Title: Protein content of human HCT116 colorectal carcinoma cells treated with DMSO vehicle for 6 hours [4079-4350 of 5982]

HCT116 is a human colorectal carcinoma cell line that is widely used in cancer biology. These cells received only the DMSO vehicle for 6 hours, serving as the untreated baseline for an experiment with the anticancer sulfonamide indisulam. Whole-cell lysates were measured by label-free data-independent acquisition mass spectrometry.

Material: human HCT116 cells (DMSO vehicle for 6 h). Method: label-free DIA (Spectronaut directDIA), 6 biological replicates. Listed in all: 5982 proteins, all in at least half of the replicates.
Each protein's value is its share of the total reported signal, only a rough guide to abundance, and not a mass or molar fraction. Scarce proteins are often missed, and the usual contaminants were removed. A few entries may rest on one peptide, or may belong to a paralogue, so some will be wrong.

Nesprin-2 (SYNE2): 18 ppm; E3 SUMO-protein ligase NSE2 (NSMCE2): 18 ppm; Rab-like protein 3 (RABL3): 18 ppm; Peroxynitrite isomerase THAP4 (THAP4): 18 ppm; GH3 domain-containing protein (GHDC): 18 ppm; Dihydroxyacetone phosphate acyltransferase (GNPAT): 18 ppm; Fructose-2,6-bisphosphatase TIGAR (TIGAR): 18 ppm; DNA polymerase subunit gamma-2 (POLG2): 18 ppm; Pleckstrin homology domain-containing family A member 1 (PLEKHA1): 18 ppm; Protein phosphatase 1B (PPM1B): 18 ppm; Zinc finger CCCH-type antiviral protein 1-like (ZC3HAV1L): 18 ppm; Transmembrane protein 181 (TMEM181): 18 ppm; Exocyst complex component 4 (EXOC4): 18 ppm; NPC intracellular cholesterol transporter 1 (NPC1): 18 ppm; Vacuolar protein sorting-associated protein 53 homolog (VPS53): 18 ppm; TELO2-interacting protein 1 homolog (TTI1): 18 ppm; Polycomb complex protein BMI-1 (BMI1): 18 ppm; E3 ubiquitin-protein ligase RNF149 (RNF149): 18 ppm; R3H and coiled-coil domain-containing protein 1 (R3HCC1): 18 ppm; R3H domain-containing protein 1 (R3HDM1): 18 ppm; Guanine nucleotide-binding protein G(q) subunit alpha (GNAQ): 18 ppm; COMM domain-containing protein 10 (COMMD10): 18 ppm; Arf-GAP with coiled-coil, ANK repeat and PH domain-containing protein 2 (ACAP2): 18 ppm.
Vesicle transport through interaction with t-SNAREs homolog 1B (VTI1B): 18 ppm; Selenoprotein H (SELENOH): 18 ppm; Biogenesis of lysosome-related organelles complex 1 subunit 1 (BLOC1S1): 18 ppm; Integrator complex subunit 4 (INTS4): 18 ppm; Protein Mis18-alpha (MIS18A): 18 ppm; General transcription factor IIE subunit 1 (GTF2E1): 18 ppm; Uncharacterized protein KIAA1143 (KIAA1143): 18 ppm; 5'(3')-deoxyribonucleotidase, cytosolic type (NT5C): 18 ppm; Protein zwilch homolog (ZWILCH): 18 ppm; Rho guanine nucleotide exchange factor 10 (ARHGEF10): 18 ppm; DNA polymerase beta (POLB): 18 ppm; Diphthine methyl ester synthase (DPH5): 18 ppm; Zinc finger protein 512 (ZNF512): 18 ppm; Interferon-induced protein with tetratricopeptide repeats 5 (IFIT5): 18 ppm; GRIP and coiled-coil domain-containing protein 1 (GCC1): 18 ppm; Transmembrane protein 161A (TMEM161A): 18 ppm; eIF-2-alpha kinase GCN2 (EIF2AK4): 18 ppm; Putative phospholipase B-like 2 (PLBD2): 18 ppm; 5-oxoprolinase (OPLAH): 18 ppm; Cytosolic phospholipase A2 (PLA2G4A): 18 ppm; Mediator of RNA polymerase II transcription subunit 8 (MED8): 18 ppm; Vacuolar ATPase assembly protein VMA22 (VMA22): 18 ppm; Ubiquitin-like protein 7 (UBL7): 18 ppm.
Citramalyl-CoA lyase, mitochondrial (CLYBL): 18 ppm; Ubiquitin-conjugating enzyme E2 variant 2 (UBE2V2): 18 ppm; Kinesin-like protein KIF3A (KIF3A): 18 ppm; Lethal(2) giant larvae protein homolog 1 (LLGL1): 18 ppm; Cyclin-dependent kinase 4 (CDK4): 18 ppm; Trimethylguanosine synthase (TGS1): 18 ppm; Myeloid-associated differentiation marker (MYADM): 18 ppm; ADP-dependent glucokinase (ADPGK): 18 ppm; Golgi SNAP receptor complex member 1 (GOSR1): 18 ppm; 7-methylguanosine phosphate-specific 5'-nucleotidase (NT5C3B): 18 ppm; Thioredoxin-like protein 4A (TXNL4A): 18 ppm; RING-type E3 ubiquitin-protein ligase PPIL2 (PPIL2): 18 ppm; Sperm-associated antigen 5 (SPAG5): 18 ppm; Transformation/transcription domain-associated protein (TRRAP): 18 ppm; E3 ubiquitin-protein ligase TRIM21 (TRIM21): 18 ppm; Inner centromere protein (INCENP): 18 ppm; Mitotic checkpoint serine/threonine-protein kinase BUB1 (BUB1): 18 ppm; Ankyrin repeat and MYND domain-containing protein 2 (ANKMY2): 17 ppm; Small integral membrane protein 12 (SMIM12): 17 ppm; tRNA-dihydrouridine(20) synthase [NAD(P)+]-like (DUS2): 17 ppm; MAD2L1-binding protein (MAD2L1BP): 17 ppm; Transcriptional activator protein Pur-alpha (PURA): 17 ppm; FXYD domain-containing ion transport regulator 5 (FXYD5): 17 ppm.
F-box only protein 7 (FBXO7): 17 ppm; Protein strawberry notch homolog 1 (SBNO1): 17 ppm; TGF-beta-activated kinase 1 and MAP3K7-binding protein 1 (TAB1): 17 ppm; BRISC complex subunit Abraxas 2 (ABRAXAS2): 17 ppm; Afadin (AFDN): 17 ppm; Ankyrin repeat domain-containing protein 54 (ANKRD54): 17 ppm; Sterile alpha motif domain-containing protein 1 (SAMD1): 17 ppm; EKC/KEOPS complex subunit GON7 (GON7): 17 ppm; Glia-derived nexin (SERPINE2): 17 ppm; WW domain-binding protein 4 (WBP4): 17 ppm; Zinc finger CCHC-type and RNA-binding motif-containing protein 1 (ZCRB1): 17 ppm; ATP synthase mitochondrial F1 complex assembly factor 2 (ATPAF2): 17 ppm; Espin (ESPN): 17 ppm; Mitochondrial assembly of ribosomal large subunit protein 1 (MALSU1): 17 ppm; Required for meiotic nuclear division protein 1 homolog (RMND1): 17 ppm; E3 ubiquitin-protein ligase RBBP6 (RBBP6): 17 ppm; WD repeat-containing protein 89 (WDR89): 17 ppm; Pyrroline-5-carboxylate reductase 3 (PYCR3): 17 ppm; Thioredoxin domain-containing protein 9 (TXNDC9): 17 ppm; Protein transport protein Sec61 subunit gamma (SEC61G): 17 ppm; Protein kinase C alpha type (PRKCA): 17 ppm; Ribonuclease P protein subunit p20 (POP7): 17 ppm; Chronophin (PDXP): 17 ppm.
Guanine nucleotide exchange factor VAV2 (VAV2): 17 ppm; Proline and serine-rich protein 2 (PROSER2): 17 ppm; Zinc finger CCHC domain-containing protein 9 (ZCCHC9): 17 ppm; Small VCP/p97-interacting protein (SVIP): 17 ppm; Putative ribosome-binding factor A, mitochondrial (RBFA): 17 ppm; DNA-directed RNA polymerase I subunit RPA43 (POLR1F): 17 ppm; Histone lysine demethylase PHF8 (PHF8): 17 ppm; Influenza virus NS1A-binding protein (IVNS1ABP): 17 ppm; Distal membrane-arm assembly complex protein 1 (DMAC1): 17 ppm; Ras-related protein Rab-4A (RAB4A): 17 ppm; Actin-related protein 5 (ACTR5): 17 ppm; COMM domain-containing protein 6 (COMMD6): 17 ppm; Heparanase (HPSE): 17 ppm; BTB/POZ domain-containing protein KCTD5 (KCTD5): 17 ppm; Ribonuclease P protein subunit p25-like protein (RPP25L): 17 ppm; Pogo transposable element with ZNF domain (POGZ): 17 ppm; Myosin light chain 6B (MYL6B): 17 ppm; Adrenocortical dysplasia protein homolog (ACD): 17 ppm; Homologous-pairing protein 2 homolog (PSMC3IP): 17 ppm; Kelch-like ECH-associated protein 1 (KEAP1): 17 ppm; Vacuolar protein sorting-associated protein 26B (VPS26B): 17 ppm; F-box/LRR-repeat protein 18 (FBXL18): 17 ppm; Syntaxin-5 (STX5): 17 ppm.
Chromatin accessibility complex protein 1 (CHRAC1): 17 ppm; Surfeit locus protein 1 (SURF1): 17 ppm; ER membrane protein complex subunit 3 (EMC3): 17 ppm; KH domain-containing RNA-binding protein QKI (QKI): 17 ppm; UDP-N-acetylglucosamine--dolichyl-phosphate N-acetylglucosaminephosphotransferase (DPAGT1): 17 ppm; ATP-binding cassette sub-family C member 5 (ABCC5/ABCC2): 17 ppm; TOX high mobility group box family member 4 (TOX4): 17 ppm; Transcriptional regulator ATRX (ATRX): 17 ppm; Visinin-like protein 1 (VSNL1): 17 ppm; Zinc finger protein-like 1 (ZFPL1): 17 ppm; RAB11-binding protein RELCH (RELCH): 17 ppm; ADP-ribosylation factor GTPase-activating protein 3 (ARFGAP3): 17 ppm; DNA replication complex GINS protein PSF1 (GINS1): 17 ppm; Glucosamine-6-phosphate deaminase 2 (GNPDA2): 17 ppm; Leucine-rich repeat-containing protein 42 (LRRC42): 17 ppm; Electron transfer flavoprotein-ubiquinone oxidoreductase, mitochondrial (ETFDH): 17 ppm; Sister chromatid cohesion protein PDS5 homolog B (PDS5B): 17 ppm; Presenilin-1 (PSEN1/PSEN2): 17 ppm; Plasminogen receptor (KT) (PLGRKT): 17 ppm; Ubiquinone biosynthesis protein COQ9, mitochondrial (COQ9): 17 ppm; Protein odr-4 homolog (ODR4): 17 ppm; Protein FAM177A1 (FAM177A1): 17 ppm; tRNA N(3)-cytidine methyltransferase METTL2A (METTL2A): 17 ppm.
Protein diaphanous homolog 2 (DIAPH2): 17 ppm; Sideroflexin-2 (SFXN2): 17 ppm; KH homology domain-containing protein 4 (KHDC4): 17 ppm; Protein TASOR (TASOR): 17 ppm; GPI-anchor transamidase component PIGT (PIGT): 17 ppm; Zinc finger protein 320 (ZNF320/ZNF888/ZNF28/…): 17 ppm; E3 ubiquitin-protein ligase TRIM56 (TRIM56): 17 ppm; FMR1-interacting protein NUFIP1 (NUFIP1): 17 ppm; Differentially expressed in FDCP 6 homolog (DEF6): 17 ppm; Syntaxin-binding protein 4 (STXBP4): 17 ppm; Serine/threonine-protein kinase PLK1 (PLK1): 17 ppm; Pyruvate carboxylase, mitochondrial (PC): 17 ppm; Translation initiation factor eIF2B subunit delta (EIF2B4): 17 ppm; F-box only protein 21 (FBXO21): 17 ppm; Transmembrane protein 209 (TMEM209): 16 ppm; GPI-anchor transamidase component GPAA1 (GPAA1): 16 ppm; Homer protein homolog 3 (HOMER3): 16 ppm; Alpha-L-iduronidase (IDUA): 16 ppm; Formylglycine-generating enzyme (SUMF1): 16 ppm; Endoplasmic reticulum aminopeptidase 1 (ERAP1): 16 ppm; Death-associated protein 1 (DAP): 16 ppm; Alanine--tRNA ligase, mitochondrial (AARS2): 16 ppm; SR-related and CTD-associated factor 4 (SCAF4): 16 ppm.
Methyltransferase HEMK2 (HEMK2): 16 ppm; Tyrosyl-DNA phosphodiesterase 2 (TDP2): 16 ppm; Matrix-remodeling-associated protein 7 (MXRA7): 16 ppm; Protein cholesin (CHLSN): 16 ppm; PHD and RING finger domain-containing protein 1 (PHRF1): 16 ppm; V-type proton ATPase subunit D (ATP6V1D): 16 ppm; Probable arginine--tRNA ligase, mitochondrial (RARS2): 16 ppm; Anoctamin-1 (ANO1): 16 ppm; Nuclear receptor-binding factor 2 (NRBF2): 16 ppm; Disco-interacting protein 2 homolog B (DIP2B): 16 ppm; Nicotinamide/nicotinic acid mononucleotide adenylyltransferase 1 (NMNAT1): 16 ppm; Kinetochore protein Nuf2 (NUF2): 16 ppm; StAR-related lipid transfer protein 7, mitochondrial (STARD7): 16 ppm; Surfeit locus protein 2 (SURF2): 16 ppm; Mitogen-activated protein kinase kinase kinase 7 (MAP3K7): 16 ppm; Ras-related GTP-binding protein A (RRAGA): 16 ppm; Protein THEM6 (THEM6): 16 ppm; Selenoprotein K (SELENOK): 16 ppm; OTU domain-containing protein 7B (OTUD7B): 16 ppm; Proline-, glutamic acid- and leucine-rich protein 1 (PELP1): 16 ppm; Threonine synthase-like 1 (THNSL1): 16 ppm; Bcl-2-like protein 2 (BCL2L2): 16 ppm; Beta-centractin (ACTR1B): 16 ppm.
Translation factor GUF1, mitochondrial (GUF1): 16 ppm; EGF domain-specific O-linked N-acetylglucosamine transferase (EOGT): 16 ppm; Ankyrin repeat domain-containing protein 40 (ANKRD40): 16 ppm; PDZ domain-containing protein 11 (PDZD11): 16 ppm; Rab GTPase-binding effector protein 1 (RABEP1): 16 ppm; Succinate-semialdehyde dehydrogenase, mitochondrial (ALDH5A1): 16 ppm; General transcription factor IIH subunit 3 (GTF2H3): 16 ppm; rRNA-processing protein UTP23 homolog (UTP23): 16 ppm; ARF GTPase-activating protein GIT2 (GIT2): 16 ppm; Heat shock 70 kDa protein 12A (HSPA12A): 16 ppm; Probable RNA polymerase II nuclear localization protein SLC7A6OS (SLC7A6OS): 16 ppm; DNA-directed RNA polymerase III subunit RPC1 (POLR3A): 16 ppm; KH domain-containing, RNA-binding, signal transduction-associated protein 3 (KHDRBS3): 16 ppm; Mediator of RNA polymerase II transcription subunit 14 (MED14): 16 ppm; Serine/threonine-protein phosphatase CPPED1 (CPPED1): 16 ppm; Plasma membrane calcium-transporting ATPase 4 (ATP2B4): 16 ppm; Zinc finger CCHC domain-containing protein 10 (ZCCHC10): 16 ppm; BET1 homolog (BET1): 16 ppm; E3 ubiquitin-protein ligase Midline-1 (MID1): 16 ppm; Guanine nucleotide-binding protein G(I)/G(S)/G(O) subunit gamma-7 (GNG7): 16 ppm; Alpha-N-acetylgalactosaminidase (NAGA): 16 ppm; Receptor expression-enhancing protein 3 (REEP3): 16 ppm; Protein Hook homolog 2 (HOOK2): 16 ppm.
Leucine-rich repeat and calponin homology domain-containing protein 1 (LRCH1): 16 ppm; CCR4-NOT transcription complex subunit 7 (CNOT7): 16 ppm; Nucleolar protein 12 (NOL12): 16 ppm; Rho GTPase-activating protein 27 (ARHGAP27): 16 ppm; Neurofilament light polypeptide (NEFL): 16 ppm; E3 ubiquitin-protein ligase RNF213 (RNF213): 16 ppm; Centrosomal protein of 131 kDa (CEP131): 16 ppm; Protein misato homolog 1 (MSTO1): 16 ppm; Transcription initiation factor TFIID subunit 10 (TAF10): 16 ppm; THO complex subunit 5 (THOC5): 16 ppm; Serpin I2 (SERPINI2): 16 ppm; tRNA-dihydrouridine(16/17) synthase [NAD(P)(+)]-like (DUS1L): 16 ppm; GrpE protein homolog 2, mitochondrial (GRPEL2): 16 ppm; Kinesin-like protein KIF20B (KIF20B): 16 ppm; Cytochrome c oxidase subunit 6A1, mitochondrial (COX6A1): 16 ppm; NADH dehydrogenase [ubiquinone] 1 beta subcomplex subunit 7 (NDUFB7): 16 ppm; Protein furry homolog-like (FRYL): 16 ppm; Matrix metalloproteinase-15 (MMP15): 16 ppm; RNA-binding motif, single-stranded-interacting protein 2 (RBMS2): 16 ppm; Cytokine-like nuclear factor N-PAC (GLYR1): 16 ppm; Sphingosine-1-phosphate phosphatase 1 (SGPP1): 16 ppm; C1GALT1-specific chaperone 1 (C1GALT1C1): 16 ppm; Mammalian ependymin-related protein 1 (EPDR1): 16 ppm.
Non-structural maintenance of chromosomes element 4 homolog A (NSMCE4A): 16 ppm; Serine/threonine-protein phosphatase 6 regulatory ankyrin repeat subunit C (ANKRD52): 16 ppm; Dynein axonemal assembly factor 10 (DNAAF10): 16 ppm; Protein phosphatase 1A (PPM1A): 16 ppm; Gastrotropin (FABP6): 16 ppm; Transcription initiation factor IIE subunit beta (GTF2E2): 16 ppm; Myc-associated zinc finger protein (MAZ): 16 ppm; Protein unc-119 homolog A (UNC119): 16 ppm; Vacuolar protein sorting-associated protein 16 homolog (VPS16): 16 ppm; Bis(monoacylglycero)phosphate synthase CLN5 (CLN5): 16 ppm; 4'-phosphopantetheine phosphatase (PANK4): 15 ppm; SPRY domain-containing protein 7 (SPRYD7): 15 ppm; Inhibitor of growth protein 1 (ING1): 15 ppm; Protein N-terminal glutamine amidohydrolase (NTAQ1): 15 ppm; Transcription initiation factor TFIID subunit 6 (TAF6): 15 ppm; Sodium-dependent multivitamin transporter (SLC5A6): 15 ppm; DNA repair protein RAD51 homolog 3 (RAD51C): 15 ppm; N-sulphoglucosamine sulphohydrolase (SGSH): 15 ppm; Ubiquitin carboxyl-terminal hydrolase 24 (USP24): 15 ppm; Secretory carrier-associated membrane protein 2 (SCAMP2): 15 ppm; Target of Myb1 membrane trafficking protein (TOM1): 15 ppm; Death-associated protein kinase 3 (DAPK3): 15 ppm; MTOR-associated protein MEAK7 (MEAK7): 15 ppm.
Integrator complex assembly factor WDR73 (WDR73): 15 ppm; Fatty acid desaturase 3 (FADS3): 15 ppm; Unconventional myosin-Va (MYO5A): 15 ppm; Mediator of RNA polymerase II transcription subunit 24 (MED24): 15 ppm; DNA-directed RNA polymerase III subunit RPC9 (CRCP): 15 ppm; Microtubule-associated tumor suppressor 1 (MTUS1): 15 ppm; Xaa-Pro aminopeptidase 3 (XPNPEP3): 15 ppm; Rho GTPase-activating protein 8 (ARHGAP8): 15 ppm; Tetraspanin-6 (TSPAN6): 15 ppm; Isobutyryl-CoA dehydrogenase, mitochondrial (ACAD8): 15 ppm; CDP-diacylglycerol--glycerol-3-phosphate 3-phosphatidyltransferase, mitochondrial (PGS1): 15 ppm; Katanin p60 ATPase-containing subunit A1 (KATNA1): 15 ppm; PHD finger protein 10 (PHF10): 15 ppm; Ubiquitin carboxyl-terminal hydrolase 13 (USP13): 15 ppm; Zinc finger and BTB domain-containing protein 7A (ZBTB7A): 15 ppm; Galectin-related protein (LGALSL): 15 ppm; Unconventional myosin-Vb (MYO5B): 15 ppm; Homeobox protein TGIF1 (TGIF1): 15 ppm; Ubiquilin-2 (UBQLN2): 15 ppm.